**Sus scrofa XP_003127050 – cytochrome b-c1 complex subunit Rieske, mitochondrial**

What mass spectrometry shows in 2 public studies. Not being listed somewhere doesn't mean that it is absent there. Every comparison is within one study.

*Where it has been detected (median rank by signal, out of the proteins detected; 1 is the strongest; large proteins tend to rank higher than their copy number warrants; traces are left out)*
adenohypophysis — no. 1100 of 2600 (1 study)
liver — no. 860 of 1500 (1 study)

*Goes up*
MIDY (mutant INS gene induced diabetes) vs wild type, in liver of two-year-old female pigs: 1.6× (n=4)